== Saccharomyces cerevisiae SPT7, SAGA complex subunit SPT7 [P35177] ==

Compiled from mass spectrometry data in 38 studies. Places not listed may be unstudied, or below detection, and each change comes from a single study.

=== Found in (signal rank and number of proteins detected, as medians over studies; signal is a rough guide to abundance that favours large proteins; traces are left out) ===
- cultured cells | #1900 of 3800 (27 studies, middle half 1500 to 2400)

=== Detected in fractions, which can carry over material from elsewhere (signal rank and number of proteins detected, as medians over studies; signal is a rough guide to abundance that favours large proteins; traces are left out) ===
- cultured cells, chromatin | #370 of 4300 (2 studies, 49 to 690)
- cultured cells, nucleus | #550 of 3400 (1 study)
- cultured cells, crude membranes | #780 of 3500 (1 study)

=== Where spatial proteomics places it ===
- nucleus | yeast cells

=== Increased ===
- Saccharomyces cerevisiae P1 strain colonies grown 4 days on GMA medium | psr1 psr2 double deletion vs wild type | 1.6x (n=3)

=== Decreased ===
- chromatin fraction of alpha-factor G1-arrested Saccharomyces cerevisiae cells | Zeocin vs untreated, in wild-type cells | 1.5x (n=3)

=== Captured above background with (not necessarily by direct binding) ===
- immunoprecipitates from Saccharomyces cerevisiae cells | Hsf1 pull-down vs negative control, both after heat shock | quantified only in Hsf1 heat shock (n=3)
- anti-EWSR1 immunoprecipitates from Saccharomyces cerevisiae cells | EWS::FLI1-expressing cells vs empty plasmid cells, anti-EWSR1 pull-down | 2.1x (n=3)

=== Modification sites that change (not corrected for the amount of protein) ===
- S1294 phosphorylation (P35177): Saccharomyces cerevisiae wild-type cells grown in synthetic dextrose complete medium | nitrogen starvation vs exponential growth, wild type | 2x lower (n=6)
- S1322 phosphorylation (P35177): Saccharomyces cerevisiae wild-type cells grown in synthetic dextrose complete medium | nitrogen starvation vs exponential growth, wild type | 1.8x lower (n=6)
- S341 phosphorylation (P35177): Saccharomyces cerevisiae BY4741 cells | starvation vs exponential growth | quantified only in Exponential (n=2)
- S622 phosphorylation (P35177): Saccharomyces cerevisiae cells grown in synthetic dextrose complete medium | rapamycin for 1 h vs untreated, in npr1 deletion cells | 4.2x higher (n=3)
- S88 phosphorylation (P35177): Saccharomyces cerevisiae cells grown in SD medium | 8 days of starvation vs exponential growth, both untreated | 2.1x lower (n=3)
- S88 phosphorylation (P35177): Saccharomyces cerevisiae BY4741 cells | starvation vs exponential growth | 2.8x lower (n=2)
- S95 phosphorylation (P35177): Saccharomyces cerevisiae wild-type cells grown in synthetic dextrose complete medium | nitrogen starvation vs exponential growth, wild type | 1.5x higher (n=6)
- T367 phosphorylation (P35177): Saccharomyces cerevisiae cells grown in synthetic dextrose complete medium | rapamycin for 1 h vs untreated, in npr1 deletion cells | 1.6x higher (n=3)
- T78 phosphorylation (P35177): Saccharomyces cerevisiae cells grown in SD medium | 8 days of starvation vs exponential growth, both untreated | quantified only in exponential untreated (n=3)